## Homo sapiens MOAP1 Modulator of apoptosis 1

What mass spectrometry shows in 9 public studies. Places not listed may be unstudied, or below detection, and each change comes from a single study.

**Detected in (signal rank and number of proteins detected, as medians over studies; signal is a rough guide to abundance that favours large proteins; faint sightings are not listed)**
• substantia nigra  rank 3300 of 5000 (2 studies, 2900 to 3600)
• prefrontal cortex  rank 4700 of 8500 (1 study)
• temporal cortex  rank 3700 of 5300 (1 study)
• iPSC-derived dopaminergic neurons  rank 6100 of 8800 (1 study)

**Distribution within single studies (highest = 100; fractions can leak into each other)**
• LCC2 cells 100, MCF7 cells 33, HCC1187 cells 29, SK-BR-3 cells 28, down to HCC1569 cells 22

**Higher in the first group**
• day 10 vs day 0 of neuronal differentiation, in H9 human embryonic stem cells differentiating into induced neurons by NGN2 induction: 1.4× (n=2)
• day 12 vs day 0 of neuronal differentiation, in H9 human embryonic stem cells differentiating into induced neurons by NGN2 induction: 1.4× (n=2)
• 100 nM carfilzomib (4 h) vs DMSO, in human OPM2 multiple myeloma cells: 2.1× (n=3)
• 3 nM carfilzomib (16 h) vs DMSO, in human OPM2 multiple myeloma cells: 2.3× (n=3)

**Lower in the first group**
• day 1 vs day 0 of neuronal differentiation, in H9 human embryonic stem cells differentiating into induced neurons by NGN2 induction: 1.6× (n=2)

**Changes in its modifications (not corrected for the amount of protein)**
• K253 ubiquitylation (GlyGly on lysine) (Q96BY2): atrial fibrillation vs sinus rhythm, in left atrial appendage tissue of patients undergoing cardiac valve surgery: 1.9× higher (n=3)
• K63 ubiquitylation (GlyGly on lysine) (Q96BY2): atrial fibrillation vs sinus rhythm, in left atrial appendage tissue of patients undergoing cardiac valve surgery: 2.5× higher (n=3)